# A0A5G2QEJ2 (Collagen IV NC1 domain-containing protein), Sus scrofa

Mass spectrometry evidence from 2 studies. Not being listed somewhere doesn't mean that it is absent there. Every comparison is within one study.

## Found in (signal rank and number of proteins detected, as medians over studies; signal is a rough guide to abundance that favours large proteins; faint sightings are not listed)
- artery: #120 of 2100 (1 study)

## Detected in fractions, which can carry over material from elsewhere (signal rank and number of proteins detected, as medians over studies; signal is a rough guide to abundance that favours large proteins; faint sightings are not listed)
- artery, decellularized extracellular matrix: #58 of 2400 (1 study)
- small intestine, extracellular matrix: #34 of 700 (1 study)